## Calcyphosin (CAPS) in Homo sapiens

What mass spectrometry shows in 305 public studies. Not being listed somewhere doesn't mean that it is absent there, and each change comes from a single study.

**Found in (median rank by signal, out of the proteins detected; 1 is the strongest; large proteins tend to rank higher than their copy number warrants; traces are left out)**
- differentiated neurons	#4 of 3200 (1 study)
- small airway	#11 of 2600 (1 study)
- lung airway cells	#10 of 1500 (1 study)
- honeycomb cyst airway	#28 of 3500 (1 study)
- upper respiratory tract swabs (Homo sapiens with Severe acute respiratory syndrome coronavirus 2)	#17 of 1200 (1 study)
- nasal epithelium ALI culture	#37 of 4300 (1 study)
- air-liquid interface bronchial epithelial cultures (Homo sapiens with Rhinovirus C)	#29 of 1900 (1 study)
- nasal epithelium ALI culture (Homo sapiens with Severe acute respiratory syndrome coronavirus 2)	#47 of 4300 (1 study)
- bronchoalveolar lavage fluid	#80 of 1800 (5 studies, 26 to 130)
- U251 cells	#150 of 5400 (3 studies, 51 to 310)
- MD55A3 cells	#200 of 7700 (1 study)
- bronchial epithelial cells	#170 of 3700 (1 study)
- diffuse intrinsic pontine glioma cells	#170 of 3800 (1 study)
- endometrial organoids	#110 of 1100 (1 study)
- nasal secretions	#120 of 1400 (1 study)
- ReN-derived astrocytes	#170 of 2300 (1 study)
- nasopharyngeal swab (Homo sapiens with Severe acute respiratory syndrome coronavirus 2)	#37 of 100 (1 study)
- amnion	#170 of 2100 (1 study)
- inner annulus fibrosus	#130 of 970 (1 study)
- SK-MEL-28 cells	#470 of 11000 (1 study)
- outer annulus fibrosus	#180 of 1500 (1 study)
- tumor	#380 of 6200 (1 study)
- NP/inner annulus fibrosus	#160 of 990 (1 study)
- SK-MEL-147 cells	#450 of 8000 (1 study)
- bronchoalveolar lavage fluid (Homo sapiens with Severe acute respiratory syndrome coronavirus 2)	#150 of 720 (1 study)
- SK-BR-3 cells	#430 of 5700 (2 studies, 210 to 660)
- prostate cancer organoids	#490 of 7100 (1 study)
- nucleus pulposus	#170 of 830 (1 study)
- tear fluid	#300 of 2400 (7 studies, 180 to 1000)
- trigeminal ganglion	#300 of 2300 (1 study)
- articular chondrocytes	#550 of 7200 (1 study)
- olfactory mucosa	#380 of 3300 (1 study)
- olfactory bulb	#380 of 3000 (2 studies, 360 to 400)
- ocular surface	#280 of 1600 (1 study)
- KURAMOCHI cells	#520 of 5100 (1 study)
- tear fluid and conjunctival cells	#280 of 1100 (1 study)
- epithelium overlying fibroblastic foci	#430 of 2500 (1 study)
- LN-229 cells	#400 of 2000 (2 studies, 190 to 600)
- sputum	#280 of 960 (5 studies, 120 to 820)
- A375R cells	#690 of 5600 (1 study)
- endometrium	#580 of 4000 (1 study)
- uterine fluid	#460 of 2400 (1 study)
- ovarian carcinoma	#620 of 4400 (1 study)
- sural nerve	#300 of 920 (1 study)
- cartilage chondrocytes	#560 of 3100 (1 study)
- maternal-fetal contact region	#360 of 1200 (1 study)
- CA1 region of hippocampus	#750 of 5300 (1 study)
- hippocampus	#690 of 4200 (3 studies, 520 to 1100)
- thrombus	#530 of 2300 (1 study)
- pancreatic ductal adenocarcinoma xenograft (Homo sapiens with Mus musculus)	#590 of 2800 (1 study)
- lymph node	#540 of 2000 (1 study)
- medulla oblongata	#660 of 2900 (1 study)
- substantia nigra	#900 of 5200 (1 study)
- MFM223 and MDA-MB-231 cells	#1000 of 6900 (1 study)
- thyroid gland	#790 of 4000 (3 studies, 680 to 1300)
- brainstem	#830 of 4000 (1 study)
- A375 cells	#1000 of 5900 (14 studies, middle half 690 to 1700)
- prostate	#940 of 4700 (2 studies, 680 to 1200)
- OVSAHO cells	#980 of 5000 (1 study)
- urinary bladder	#780 of 3100 (2 studies, 530 to 1000)
- ovarian tumor	#1200 of 7300 (3 studies, 250 to 1900)
- amniotic fluid	#600 of 1700 (2 studies, 580 to 620)
- glioblastoma cells	#1000 of 4800 (6 studies, 300 to 5500)
- Ishikawa cells	#1100 of 5400 (2 studies, 770 to 1500)
- luminal progenitor cells	#1200 of 5800 (1 study)
- synovial membrane	#1300 of 7000 (1 study)
- lung	#920 of 3400 (9 studies, middle half 680 to 1200)
- iPSC-derived astrocytes	#1300 of 6100 (2 studies, 1100 to 1500)
- SK-OV-3 cells	#1100 of 3900 (5 studies, 780 to 1600)
- white matter	#790 of 2000 (6 studies, 130 to 3100)
- nasal mucosa	#950 of 2400 (2 studies, 330 to 1600)
- breast tumor	#1100 of 3200 (7 studies, 380 to 1900)
- articular cartilage	#1200 of 3800 (2 studies, 240 to 2200)
- Calu-3 cells (Homo sapiens with Severe acute respiratory syndrome coronavirus 2)	#1800 of 7400 (4 studies, 1400 to 2600)
- pancreatic tumor epithelium	#1200 of 3200 (1 study)
- RT-112 cells	#1000 of 2600 (2 studies, 600 to 1500)
- choroid plexus organoids	#1700 of 6300 (1 study)
- JSQ-3 cells	#1200 of 3300 (1 study)
- anterior lens capsule	#1600 of 5500 (1 study)
- urothelial cells (Homo sapiens with BK polyomavirus)	#1900 of 7500 (1 study)
- exocrine pancreas	#1800 of 6700 (1 study)
- placenta	#1000 of 2000 (2 studies, 740 to 1300)
- meninges	#1100 of 2400 (1 study)
- perirhinal cortex	#1600 of 4900 (1 study)
- thyroid	#1000 of 1900 (3 studies, 390 to 1200)
- entorhinal cortex	#1600 of 4800 (1 study)
- EGI-1 cells	#1800 of 5800 (1 study)
- urothelial cells	#2000 of 7500 (1 study)
- PC-3 cells	#1900 of 6600 (6 studies, 1100 to 3200)
- pancreatic tumor	#2100 of 7600 (3 studies, 1500 to 5100)
- lung tumor	#1800 of 5700 (4 studies, 1200 to 2300)
- seminal vesicle	#1000 of 1800 (1 study)
- urine	#1100 of 2100 (2 studies, 1100 to 1200)
- SK-MEL-2 cells	#2200 of 8000 (1 study)
- sperm	#1800 of 5000 (5 studies, 560 to 2000)
- MCF7 and T47D cells	#2200 of 7400 (1 study)
- NIH:OVCAR-3 cells	#1800 of 4900 (1 study)
- dermal fibroblasts	#2200 of 7100 (2 studies)
- Capan-2 cells	#1200 of 2200 (1 study)
- MCF7 cells	#1800 of 5000 (9 studies, middle half 1700 to 2600)
- pancreas	#2100 of 6200 (3 studies, 710 to 2300)
- skin	#1900 of 5200 (3 studies, 1800 to 2400)
- OE19 cells	#1500 of 3200 (1 study)
- cerebral cortex	#2000 of 5500 (2 studies, 1300 to 2600)
- brain	#1800 of 4700 (3 studies, 790 to 2400)
- HT-29 cells	#2600 of 9100 (3 studies, 1800 to 3200)
- mammary xenograft tumor (Homo sapiens with Mus musculus)	#2400 of 8100 (1 study)
- synovial fibroblasts	#1800 of 4100 (2 studies, 740 to 2800)
- pancreatic islets	#1900 of 4700 (3 studies, 710 to 2900)
- frontal cortex	#1800 of 4100 (3 studies, 1800 to 3200)
- K029A cells	#2200 of 6300 (1 study)
- OECM-1 cells	#2400 of 6700 (1 study)
- CFPAC-1 cells	#1300 of 2100 (1 study)
- breast	#2300 of 5900 (3 studies, 1300 to 3500)
- Calu-3 cells	#2600 of 7400 (2 studies, 1600 to 3600)
- exocrine pancreas parenchyma	#2300 of 5900 (1 study)
- kidney	#1700 of 3200 (7 studies, 960 to 2600)
- trophoblast stem cells	#2200 of 5200 (2 studies, 2100 to 2300)
- kidney cortex	#2200 of 4600 (2 studies, 2100 to 2200)
- MelJuso cells	#1800 of 3400 (1 study)
- placenta barrier model	#2600 of 7000 (1 study)
- kidney tubules	#2300 of 5000 (1 study)
- bile duct	#1800 of 2800 (2 studies, 600 to 2900)
- glioblastoma tumor	#1900 of 3100 (1 study)
- gingival fibroblasts (Homo sapiens with Human alphaherpesvirus 1)	#2400 of 5200 (1 study)
- alveolar type 2 epithelial cells	#1700 of 2600 (1 study)
- MEL202 R625G-DEG cells	#3000 of 7900 (1 study)
- SW1990 cells	#2900 of 7000 (1 study)
- pancreatic stroma	#2500 of 5300 (1 study)
- motor cortex	#1900 of 3000 (1 study)
- craniopharyngioma	#2500 of 5300 (1 study)
- pancreatic neuroendocrine neoplasm	#2900 of 7000 (1 study)
- SKOV3-IP1 cells	#2800 of 6300 (1 study)
- skin fibroblasts	#2400 of 4500 (3 studies, 1600 to 2500)
- middle temporal gyrus	#2000 of 3200 (1 study)
- metastatic pancreatic ductal adenocarcinoma tumor	#3000 of 7000 (1 study)
- kidney tubulointerstitium	#3000 of 6800 (1 study)
- temporal lobe	#2300 of 3800 (1 study)
- glioma stem cells	#3500 of 8500 (2 studies, 2200 to 4800)
- prefrontal cortex	#2700 of 5100 (2 studies, 600 to 4800)
- BT-474 cells	#3000 of 6100 (3 studies, 1700 to 3000)
- iPSC-derived astrocytes (Homo sapiens with JC polyomavirus)	#3300 of 7600 (1 study)
- fibroblasts	#2600 of 4700 (2 studies, 2400 to 2900)
- bone marrow mesenchymal stromal cells	#3000 of 5800 (1 study)
- colon organoids	#2800 of 4900 (2 studies, 340 to 5200)
- U-87 MG cells	#2900 of 5200 (2 studies, 1400 to 4400)
- adrenal gland	#3100 of 5600 (2 studies, 2500 to 3700)
- right atrium	#3000 of 5200 (2 studies, 2800 to 3200)
- colorectal adenoma	#3300 of 6300 (2 studies, 3200 to 3400)
- A-498 cells	#3600 of 7400 (1 study)
- aortic valve	#2700 of 3800 (1 study)
- colon goblet cells	#3700 of 6800 (1 study)
- CaOV3 cells	#3200 of 5000 (1 study)
- H441 cells	#4000 of 7700 (2 studies, 2900 to 5100)
- esophagus	#3500 of 5800 (3 studies, 2400 to 3900)
- WM239A cells	#4000 of 7200 (1 study)
- valve interstitial cells	#4100 of 7600 (1 study)
- liver	#3800 of 5800 (2 studies, 3200 to 4500)
- low-grade serous ovarian carcinoma cell lines	#3700 of 5500 (1 study)
- HFFF-TERT fibroblasts (Homo sapiens with Human betaherpesvirus 5)	#4400 of 7800 (1 study)
- left atrium	#3700 of 5300 (1 study)
- GAMG cells	#4200 of 6600 (1 study)
- renal proximal tubular epithelial cells	#4500 of 7500 (1 study)
- EBC-1 cells	#4400 of 7100 (1 study)
- medulloblastoma	#4700 of 8200 (1 study)
- melanoma	#4500 of 7300 (1 study)
- medulloblastoma tumor	#4800 of 8300 (1 study)
- Caco-2 cells	#4600 of 7400 (1 study)
- Caco-2 cells (Homo sapiens with Severe acute respiratory syndrome coronavirus 2)	#4700 of 7400 (1 study)
- renal proximal tubular epithelial cells (Homo sapiens with BK polyomavirus)	#4800 of 7500 (1 study)
- GSC456 glioblastoma stem cells	#4600 of 7000 (1 study)
- LS180 cells	#5800 of 11000 (1 study)
- SaOS-2 cells	#4700 of 7000 (1 study)
- transplanted colon organoids	#4700 of 6700 (1 study)
- colorectal tumor	#5900 of 10000 (1 study)
- MDA-MB-468 cells	#6200 of 11000 (1 study)
- NCI-H1975 cells	#5400 of 7900 (1 study)
- 1321N1 cells	#6900 of 11000 (1 study)

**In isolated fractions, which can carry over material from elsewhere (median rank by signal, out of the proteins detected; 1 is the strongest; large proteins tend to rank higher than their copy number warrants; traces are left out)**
- bronchoalveolar lavage fluid, depleted of abundant proteins	#130 of 1200 (2 studies, 36 to 220)
- seminal plasma, extracellular vesicles	#210 of 2200 (1 study)
- bronchial epithelial cells, mucus	#330 of 4000 (1 study)
- hippocampus, lysis buffer extract	#420 of 4300 (1 study)
- nasal epithelial cells, mucus	#430 of 4000 (1 study)
- glioma cells, extracellular vesicles	#230 of 980 (1 study)
- iPSC-derived astrocytes, culture medium	#480 of 3100 (1 study)
- hippocampus, RIPA buffer extract	#630 of 4200 (1 study)
- urine, extracellular vesicles	#410 of 1600 (2 studies, 380 to 450)
- amniotic fluid, extracellular vesicles	#700 of 3400 (3 studies, 180 to 760)
- spinal cord, synaptoneurosomes	#920 of 5500 (1 study)
- iPSC-derived astrocytes, extracellular vesicles	#980 of 3600 (1 study)

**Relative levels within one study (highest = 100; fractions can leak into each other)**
- central nervous system cancer cell lines 100, breast cancer cell lines 88, pancreas cancer cell lines 79, skin cancer cell lines 55, down to pleura cancer cell lines 23
- HCC1569 cells 100, SK-BR-3 cells 29, BT-549 cells 14, HCC1954 cells 13, down to LCC2 cells 10
- HCC1419 cells 100, BT-20 cells 13, HCC1143 cells 12, MDA-MB-157 cells 11, down to T47D cells 8
- SUM185PE cells 100, HCC2157 cells 28, HCC1937 cells 17, HCC1599 cells 13, down to MDA-MB-453 cells 11
- HT-29 cells 100, induced pluripotent stem cells 13, RKO cells 11
- SK-MEL-1 cells 100, A375 cells 18, G-361 cells 1, SH-4 cells 1, down to RPMI-7951 cells 1
- BE-13 cells 100, ALL-SIL cells 81, RPMI-8402 cells 78, PEER cells 76, down to Jurkat cells 29
- Hep3B cells 100, SNU-387 cells 14, HepG2 cells 6
- SK-MEL-147 cells 100, MCF7 cells 21, SK-MEL-2 cells 14, NCI-H1975 cells 2
- SW1990 cells 100, HPAC cells 16
- KURAMOCHI cells 100, OVSAHO cells 48, SK-OV-3 cells 43, NIH:OVCAR-3 cells 22, down to IGROV1 cells 2

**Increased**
- gemcitabine (20 nM, 24 h) vs untreated, in human A375 melanoma cells: 1.6× (n=3)
- vemurafenib (24 h) vs untreated, in human A375 melanoma cells: 1.9× (n=3)
- BRAF-inhibitor-resistant A375R vs parental A375, both DMSO-treated, in BRAF-inhibitor-resistant human A375R melanoma cells selected with PLX4032 vs human A375 melanoma cells: 1.6× (n=4)
- gefitinib (48 h) vs untreated, both with control siRNA, in human A431 epidermoid carcinoma cells: 1.9× (n=3)
- about 26 weeks vs about 20 weeks of gestation, in albumin-depleted amniotic fluid from pregnant women: 1.3× (n=7)
- term vs second trimester gestation, in extracellular vesicles isolated from human amniotic fluid: 3.3× (n=6)
- osteogenic induction for 14 days vs growth medium (day 0), mock control cells, in human ASC/TERT1 adipose-derived mesenchymal stem cells carrying an empty vector: quantified only in mock day 14 (n=3)
- c9+FTLD-TDP vs healthy control, in brain tissue from human donors: 2.6× (n=10)
- triple-negative breast tumor vs matched adjacent non-tumor tissue, in surgically resected breast tissue from patients with triple-negative breast cancer: 2.4× (n=9)
- SARS-CoV-2 infection (24 h) vs mock, in human Calu-3 cells: 2.4× (n=3)
- high-grade (degraded) vs low-grade (intact) cartilage from the same patients, in chondrocytes freshly isolated from knee cartilage of people with osteoarthritis: 1.4× (n=68)
- subarachnoid hemorrhage vs control, in cerebrospinal fluid from human patients: 1.8× (n=4)
- 30 days of differentiation vs undifferentiated stem cells, in human neocortex-derived neuroepithelial stem cell cultures: 220× (n=3)
- 60 days of differentiation vs undifferentiated stem cells, in human neocortex-derived neuroepithelial stem cell cultures: 310× (n=3)
- 90 days of differentiation vs undifferentiated stem cells, in human neocortex-derived neuroepithelial stem cell cultures: 200× (n=3)
- 120 days of differentiation vs undifferentiated stem cells, in human neocortex-derived neuroepithelial stem cell cultures: 440× (n=2)
- neoplastic parenchyma vs histologically healthy acinar parenchyma, in microdissected parenchymal regions of pancreas from pancreatic ductal adenocarcinoma patients: 3× (n=9)
- cerebral amyloid angiopathy vs non-demented controls (Braak 0-3), in frontal cortex tissue homogenates from human donors: 2× (n=5)
- C9ORF72 frontotemporal dementia vs control, in synaptosomes from postmortem human frontal cortex: 4.8× (n=10)
- YRDC knockdown vs control knockdown, both in high threonine medium, in human GSC456 glioblastoma stem cells: 1.9× (n=4)
- replicative senescent vs proliferative, both ATP-supplemented, in NP-40-soluble fraction of human IMR90 lung fibroblasts: 6.3× (n=4)
- replicative senescence vs proliferative, in human IMR90 lung fibroblasts: quantified only in Senescent (n=4)
- day 17 of differentiation vs day 0, in human induced pluripotent stem cells differentiated into keratinocytes in culture: quantified only in Day 17 (n=5)
- pitavastatin (24 h) vs DMSO, in BRAF-inhibitor resistant cells, in human K029A melanoma cells: 1.6× (n=3)
- chronic BRAF-inhibitor resistant vs parental, both DMSO-treated, in human K029A melanoma cells: 7× (n=3)
- TGF-β1 (10 days) vs untreated, in human MCF10A cells: 1.3× (n=2)
- co-culture with neural progenitor cells vs spheroids alone, in human MCF-7 breast cancer cells FACS-sorted from 3D spheroids: 2.5× (n=4)
- MEK inhibitor (72 h) vs DMSO, in human high-grade serous ovarian cancer cells: 1.6× (n=3)
- RMC-7977 (168 h) vs DMSO, in human PANC-1 pancreatic cancer cells: 1.8× (n=3)
- pancreatoblastoma vs normal, in formalin-fixed paraffin-embedded pancreas tissue from people: 11× (n=9)
- pancreatic ductal adenocarcinoma vs normal, in formalin-fixed paraffin-embedded pancreas tissue from people: 3.4× (n=9)
- pancreatoblastoma vs acinar cell carcinoma, in formalin-fixed paraffin-embedded pancreas tissue from people: 10× (n=10)
- day 59 duct-like organoids vs day 13 pancreatic progenitors, in pancreatic cells differentiated in vitro from human embryonic stem cell line HUES8: 22× (n=3)
- long-term zinc treatment vs untreated, in human PC-3 prostate cancer cells: 9.7× (n=3)
- PC3 prostate cancer cells vs benign RWPE-1 cells, both in MEM, in human PC3 prostate cancer cells vs human RWPE-1 benign prostate epithelial cells: 23× (n=3)
- day 3 vs day 0 of neuronal induction, 2D culture, in human ReNcell neural stem cells differentiated into neurons: 1.8× (n=2)
- day 8 vs day 0 of neuronal induction, 2D culture, in human ReNcell neural stem cells differentiated into neurons: 2.9× (n=2)
- day 18 vs day 0 of neuronal induction, 2D culture, in human ReNcell neural stem cells differentiated into neurons: 1.6× (n=2)
- palbociclib alone (enlarged) vs palbociclib plus Torin1 for 6 days, in human RPE1 cells arrested in G1 with palbociclib: 1.9× (n=3)
- KSFM vs MEM culture medium in RWPE-1 cells, in human RWPE-1 benign prostate epithelial cells: 2.1× (n=3)
- 500 nM decitabine vs untreated, in human SKOV3-IP1 ovarian cancer cells: 2.9× (n=3)
- primary ciliary dyskinesia vs cystic fibrosis before therapy, in sputum of adults and adolescents: 2.5× (n=29)
- ELX/TEZ/IVA treatment vs baseline before treatment, in sputum of people with cystic fibrosis: 2.4× (n=23)
- hypoxia vs normoxia, both at pH 7.4, in human SW1222 colorectal cancer cells: 3.4× (n=3)
- hypoxia vs normoxia, both at pH 6.4, in human SW1222 colorectal cancer cells: 2.3× (n=3)
- acidic pH 6.4 vs pH 7.4, both in hypoxia, in human SW1222 colorectal cancer cells: 1.9× (n=3)
- semantic dementia vs non-demented controls, in laser-microdissected grey matter of temporal cortex from human post-mortem brain: 7.4× (n=22)
- late-onset Alzheimer's disease vs age-matched cognitively unimpaired older controls, in post-mortem middle temporal lobe grey matter from human donors: 2.2× (n=31)
- 1 µM L41 (72 h) vs untreated, in human U251 glioblastoma cells: 1.6× (n=3)
- 10 µM L41 (72 h) vs untreated, in human U251 glioblastoma cells: 1.9× (n=3)
- MS chronic inactive lesion vs control white matter, in laser-microdissected formalin-fixed post-mortem human brain tissue: 39× (n=3)
- MS chronic inactive lesion vs MS periplaque white matter, in laser-microdissected formalin-fixed post-mortem human brain tissue: 7.4× (n=3)

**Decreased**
- 22Rv1 prostate cancer cells vs benign RWPE-1 cells, both in MEM, in human 22Rv1 prostate cancer cells vs human RWPE-1 benign prostate epithelial cells: quantified only in RWPE-1 MEM (n=3)
- adrenocortical tumour vs normal adrenal tissue, in adrenal gland tissue from children: 2.1× (n=32)
- ancestral SARS-CoV-2 (7 days) vs UV-inactivated ancestral virus, in human Calu-3 lung adenocarcinoma cells: 1.4× (n=3)
- ancestral SARS-CoV-2 (7 days) vs not infected, in human Calu-3 lung adenocarcinoma cells: 1.5× (n=3)
- alpha variant SARS-CoV-2 (7 days) vs not infected, in human Calu-3 lung adenocarcinoma cells: 1.8× (n=3)
- STIL vs FOXJ1-negative epithelium, in laser-microdissected epithelial cells from human fallopian tube lesions and high-grade serous carcinoma: 5.2× (n=8)
- p53 signature vs FOXJ1-negative epithelium, in laser-microdissected epithelial cells from human fallopian tube lesions and high-grade serous carcinoma: 3.5× (n=5)
- invasive carcinoma vs FOXJ1-negative epithelium, in laser-microdissected epithelial cells from human fallopian tube lesions and high-grade serous carcinoma: 25× (n=6)
- iPSC 201B7 vs parental dermal fibroblasts, in human induced pluripotent stem cells 201B7 vs human dermal fibroblasts HDF1388 in culture: quantified only in Fibroblasts (n=3)
- JC polyomavirus infection (day 21) vs mock infection, in small extracellular vesicles from the supernatant of human iPSC-derived astrocytes: 2.3× (n=4)
- JC polyomavirus infection (day 28) vs mock infection, in small extracellular vesicles from the supernatant of human iPSC-derived astrocytes: 2.8× (n=4)
- TNFα and IL-1β stimulation (14 days) vs unstimulated, in small extracellular vesicles from the supernatant of human iPSC-derived astrocytes: 10× (n=5)
- passage 0 vs day 17 of differentiation, in human induced pluripotent stem cells differentiated into keratinocytes in culture: 5.2× (n=5)
- pitavastatin plus GGPP vs pitavastatin alone, in BRAF-inhibitor resistant cells, in human K029A melanoma cells: 1.6× (n=3)
- hepatocellular carcinoma vs intrahepatic cholangiocarcinoma on normal liver, in fresh-frozen tumour tissue from patients with liver or bile duct cancers: 2.4× (n=6)
- squamous cell carcinoma vs adenocarcinoma, in early-stage non-small cell lung cancer tumours: 1.4× (n=32)
- large cell carcinoma vs adenocarcinoma, in early-stage non-small cell lung cancer tumours: 1.7× (n=22)
- IFNγ (250 U/ml, 48 h) vs untreated, in human MD55A3 melanoma cells: 2.7× (n=2)
- signet ring carcinoma cells vs non-cancerous epithelial cells, in laser-microdissected cells from formalin-fixed prostate tissue of a patient with signet ring cell carcinoma: 3.8× (n=3)
- day 8 vs day 0 of neuronal induction, 3D culture, in human ReNcell neural stem cells differentiated into neurons: 1.7× (n=2)
- day 18 vs day 0 of neuronal induction, 3D culture, in human ReNcell neural stem cells differentiated into neurons: 3.4× (n=2)
- 7 days after wounding vs 1 day after wounding, in full-thickness skin biopsies from leg wounds of healthy older adults: 1.8× (n=14)
- PIK3R2 siRNA vs nonspecific siRNA, in human SKOV3 ovarian cancer cells: 1.7× (n=3)
- temozolomide for 3 days vs untreated, in human U251 glioblastoma cells under continuous temozolomide treatment: 1.6× (n=5)
- temozolomide for 6 days vs untreated, in human U251 glioblastoma cells under continuous temozolomide treatment: 2.7× (n=5)
- temozolomide for 10 days vs untreated, in human U251 glioblastoma cells under continuous temozolomide treatment: 3.4× (n=5)
- temozolomide for 13 days vs untreated, in human U251 glioblastoma cells under continuous temozolomide treatment: 3× (n=5)
- temozolomide for 21 days vs untreated, in human U251 glioblastoma cells under continuous temozolomide treatment: 3.2× (n=5)
- stage T1 grade 2-3 vs stage Ta grade 1 tumours, in urothelial bladder cancer tissue from patients: 1.8× (n=6)
- stage T2-T3 grade 3 vs stage Ta grade 1 tumours, in urothelial bladder cancer tissue from patients: 1.8× (n=6)

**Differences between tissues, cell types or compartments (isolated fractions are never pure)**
- density fraction 8 vs fraction 1, in extracellular vesicles isolated by density gradient from postmortem brain tissue of individuals with Alzheimer's disease: 1.9× lower (n=5)
- nucleus vs cytosol, resting cells, in Homo sapiens CD4+ T cells: 5.5× lower (n=3)
- membrane/organelle fraction vs cytosol, resting cells, in Homo sapiens CD4+ T cells: 3.1× lower (n=3)
- epithelium overlying fibroblastic foci vs IPF alveoli, in laser-capture microdissected formalin-fixed lung tissue from humans: 7.1× higher (n=11)
- FOXJ1-positive vs FOXJ1-negative epithelium, in laser-microdissected epithelial cells from human fallopian tube lesions and high-grade serous carcinoma: 4.2× higher (n=25)
- yellow vs red HAVOC partition, in FFPE IDH-wild-type glioblastoma tissue sections: 2.8× higher (n=3)
- HT-29 cells vs iPSCs, in Homo sapiens: 7.9× higher (n=3)
- KURAMOCHI vs OVSAHO cells, in Homo sapiens: 2.1× higher (n=6)
- KURAMOCHI vs NIHOVCAR3 cells, in Homo sapiens: 4.6× higher (n=6)
- KURAMOCHI vs CAOV3 cells, in Homo sapiens: 11× higher (n=6)
- MCF-7 vs HEK293 cells, in Homo sapiens: 26× higher (n=3)

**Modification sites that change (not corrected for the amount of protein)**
- S126 phosphorylation (Q13938): 1 µM L41 (72 h) vs untreated, in human U251 glioblastoma cells: 2× higher (n=4)
- S126 phosphorylation (Q13938): 10 µM L41 (72 h) vs untreated, in human U251 glioblastoma cells: 2.2× higher (n=4)
- S126 phosphorylation (Q13938): 10 µM ALGERNON (72 h) vs untreated, in human U251 glioblastoma cells: 1.7× lower (n=4)
- S160 phosphorylation (Q13938): 10 µM L41 (72 h) vs untreated, in human U251 glioblastoma cells: 1.5× higher (n=4)